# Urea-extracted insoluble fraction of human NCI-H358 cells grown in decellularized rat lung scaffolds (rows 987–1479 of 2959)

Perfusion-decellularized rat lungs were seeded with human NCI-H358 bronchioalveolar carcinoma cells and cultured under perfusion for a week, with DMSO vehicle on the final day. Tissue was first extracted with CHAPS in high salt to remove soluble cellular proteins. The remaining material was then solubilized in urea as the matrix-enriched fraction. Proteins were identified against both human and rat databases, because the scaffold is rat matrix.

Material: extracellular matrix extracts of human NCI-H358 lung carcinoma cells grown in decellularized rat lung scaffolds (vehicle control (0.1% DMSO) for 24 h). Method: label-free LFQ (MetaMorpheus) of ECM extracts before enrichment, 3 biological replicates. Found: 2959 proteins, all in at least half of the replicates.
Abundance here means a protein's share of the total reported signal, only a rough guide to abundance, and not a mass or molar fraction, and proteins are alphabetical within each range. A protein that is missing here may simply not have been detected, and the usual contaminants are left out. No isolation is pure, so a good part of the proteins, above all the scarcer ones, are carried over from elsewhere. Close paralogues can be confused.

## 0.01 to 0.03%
• AAAS
• AATF
• ABCD3
• ABCF1
• ABHD14B
• ACBD3
• ACBD5
• Aco2 from Rattus norvegicus
• ACOT7
• ACSL1
• ACTA1
• ACTBL2
• ACTL6A
• ACTR2
• ADGRG1
• ADNP
• Ahcyl1 from Rattus norvegicus
• ALDH7A1
• ALYREF
• ANKRD18A
• Anpep from Rattus norvegicus
• Ap1m1 from Rattus norvegicus
• Ap2m1 from Rattus norvegicus
• AP2S1
• APEX1
• APOOL
• APP
• Aqp1 from Rattus norvegicus
• AQR
• ARF3
• ARF6
• ARHGDIB
• ASPDH
• ASPN
• ATAD1
• ATL2
• ATP1B3
• ATP5MF
• ATP6AP1
• ATP6V0D1
• ATP6V1E1
• ATXN2L
• AVL9
• BANF1
• Bcam from Rattus norvegicus
• BCAM
• BCAS2
• Bpnt2 from Rattus norvegicus
• BRIX1
• BST2
• BUB3
• C1QBP
• Capn2 from Rattus norvegicus
• CAPNS1
• CAPRIN1
• CAST
• Cav1 from Rattus norvegicus
• CAVIN1
• CBX5
• CBX8
• CCDC12
• CCDC127
• CCDC51
• Cct4 from Rattus norvegicus
• CD276
• CD44
• CD55
• CD9
• Cd9 from Rattus norvegicus
• CDH3
• CDK2
• CEACAM5
• CERS2
• CERS6
• CHP1
• CHRAC1
• CKAP5
• CKMT2
• CLDN4
• CLEC11A
• CLINT1
• CLPTM1
• CLPTM1L
• CNP
• CNTRL
• COA3
• COL3A1
• COL4A2
• COL6A5
• Cops3 from Rattus norvegicus
• COPS6
• COX20
• COX6B1
• CPM
• CPNE1
• CPSF3
• CPT2
• CRTAP
• CRYZ
• Cs from Rattus norvegicus
• CS
• Csde1 from Rattus norvegicus
• CSNK1A1
• CSTF1
• CSTF3
• CTBP1
• CTPS1
• CTSC
• CUL3
• CUX1
• CYB5B
• CYB5R1
• CYFIP1
• DCAF7
• DCPS
• DDRGK1
• DDX24
• Dlat from Rattus norvegicus
• DNAJC19
• DNAJC3
• DSC2
• DYNC1I2
• EBP
• ECPAS
• EDC4
• Eef1a2 from Rattus norvegicus
• EEF1E1
• EHD2
• EIF2A
• EIF2B1
• EIF2B3
• EIF3G
• EIF3K
• EIF5A
• EIF5B
• Elavl1 from Rattus norvegicus
• ELOVL1
• EMC2
• ERLEC1
• ERP29
• FAF1
• FERMT2
• FKBP10
• FKBP8
• Fmod from Rattus norvegicus
• GAA
• GAK
• GALK1
• GALNT7
• Gapdh from Rattus norvegicus
• Get3 from Rattus norvegicus
• GFUS
• GHITM
• GIT1
• GLRX3
• GLS
• GNAS
• Gnb2 from Rattus norvegicus
• Golph3l from Rattus norvegicus
• GORASP2
• GOSR1
• GPS1
• Grin2c from Rattus norvegicus
• GRK2
• GRSF1
• GSPT1
• H1-0
• H1-5
• H2AC20
• H3C15
• Hadhb from Rattus norvegicus
• HAT1
• HAX1
• HGH1
• HGS
• HIGD1A
• HLA-B
• HLA-G
• HM13
• HMGB2
• HNRNPA0
• HNRNPAB
• HNRNPC
• HNRNPDL
• HPCAL1
• HS3ST1
• HSDL2
• Hsp90aa1 from Rattus norvegicus
• HSP90AB1
• HSP90AB3P
• HSPA13
• Hspa4 from Rattus norvegicus
• HSPE1
• IARS2
• IDH3B
• IKBIP
• IMP3
• Imp4 from Rattus norvegicus
• IPO4
• IPO7
• ISG15
• Itgb1 from Rattus norvegicus
• ITGB5
• ITGB6
• KCNH1
• KIAA2013
• KRAS
• KRR1
• LAMA4
• LAMP1
• LAMTOR1
• LARP1
• LARP7
• LBR
• LEMD3
• LNPK
• LPCAT2
• LRRC40
• LSR
• LTA4H
• LYPLA1
• M6PR
• MAK16
• MAL2
• MAN2A1
• MAPK3
• MFF
• MFGE8
• MGST1
• Mpz from Rattus norvegicus
• MRPL1
• MRPL11
• MRPL15
• MRPL23
• MRPL43
• MRPL46
• MRPL9
• MSH6
• MT-CO2
• MTA1
• MTHFD2
• MTX2
• Myadm from Rattus norvegicus
• MYEF2
• MYH14
• MYH16
• MYL6
• MYO18A
• MYO19
• NACA
• NAP1L1
• NAP1L4
• NAPA
• NAPRT
• NASP
• NCBP1
• NDUFA12
• NDUFA13
• NDUFA6
• NDUFA8
• NDUFB4
• NDUFB5
• NDUFB8
• NDUFB9
• NDUFS7
• NDUFS8
• NGDN
• Nid1 from Rattus norvegicus
• NIFK
• NLRC5
• NME3
• NME7
• NOL11
• NOL7
• NPEPPS
• NPLOC4
• Ntmt1 from Rattus norvegicus
• NUP153
• NUP205
• NUP214
• NUP88
• NUP98
• OS9
• OSBP
• OXA1L
• OXSR1
• P11517 (Hemoglobin subunit beta-2) from Rattus norvegicus
• PA2G4
• PABPN1
• PAM16
• PATL2
• PBDC1
• PCK2
• PDF
• PDHA1
• PDHX
• PFKL
• PFN2
• PGAM1
• PGD
• PGLS
• PIGK
• PIGT
• PITPNB
• PKP2
• PLCH1
• PLD3
• PNN
• POLR1C
• POLR2B
• POLR2H
• PPID
• PPM1G
• PPP1CA
• PPP1R13L
• PPP1R18
• PPP1R7
• PPP2R5D
• PPP2R5E
• Ppp3ca from Rattus norvegicus
• PRDX5
• PRDX6
• PREB
• PRKAG1
• PRMT5
• Prpf6 from Rattus norvegicus
• PSMA1
• PSMA6
• Psmd1 from Rattus norvegicus
• PSMD6
• PSMF1
• Ptges3 from Rattus norvegicus
• PURB
• PWP2
• PYGL
• Pygm from Rattus norvegicus
• QPCTL
• RAB10
• Rab18 from Rattus norvegicus
• Rab27a from Rattus norvegicus
• RAB5C
• RAC1
• RACGAP1
• RAD21
• RANBP1
• RANBP2
• RBBP4
• RBM15
• RBM4
• RBM47
• RCC1
• RCN1
• RDH11
• RHOT2
• RIN1
• RNH1
• RPA2
• RPL10
• RPL12
• RPL22
• RPL23A
• RPL31
• RPL36AL
• RPLP2
• RPS25
• RPS26
• RPS29
• RPS5
• RPS6KA1
• RRP1
• RRP9
• RRS1
• RTCB
• S100A10
• S100A16
• S100P
• SACM1L
• SAMM50
• SCAMP1
• SCARB2
• SCP2
• SDC4
• SEC23B
• SEC61G
• SEL1L
• SEPTIN7
• Septin9 from Rattus norvegicus
• SERBP1
• SERPINB6
• SLC25A20
• SLC25A4
• SLC25A6
• SLC35B2
• SLIRP
• SLTM
• SMARCC2
• Smarcd2 from Rattus norvegicus
• SMARCE1
• SMC4
• SMCHD1
• SMN1
• SMPD4
• SMPDL3B
• SNRNP40
• SNRPD3
• SNRPE
• SNX3
• SON
• SPCS3
• SPR
• SPTBN2
• SPTBN5
• SPTLC2
• SQSTM1
• SRM
• SRP14
• SRPRA
• SRPRB
• SRSF1
• SRSF10
• SRSF7
• ST13
• STAG1
• STAU1
• Stx3 from Rattus norvegicus
• STX4
• STXBP1
• STXBP2
• SUCLA2
• SUCLG2
• SYMPK
• SYTL1
• TBL2
• TCP1
• TDRD3
• TDRKH
• TESK2
• TFAM
• TFG
• THRAP3
• Tinagl1 from Rattus norvegicus
• TINAGL1
• TKFC
• TMED1
• TMEM245
• TMEM256
• TMEM65
• TMOD3
• Tmx2 from Rattus norvegicus
• TNRC18
• TOMM22
• TOP2B
• TOR4A
• TPBG
• TRAPPC3
• TRIM25
• TRIP10
• TRIP13
• TRMT112
• TSG101
• TSN
• TTLL12
• TUBA3E
• TUBB4A
• U2AF2
• UBA2
• UBAP2L
• UBE2S
• UCHL5
• UQCRB
• UQCRFS1
• UQCRH
• USP39
• UTP18
• VAMP3
• VAPA
• Vdac1 from Rattus norvegicus
• Vim from Rattus norvegicus
• VPS18
• VPS45
• WARS1
• WDR3
• WDR36
• WDR43
• WDR46
• WDR75
• Xab2 from Rattus norvegicus
• YES1
• ZC3HAV1
• ZFR
• ZMPSTE24
• ZNF185
• ZNF638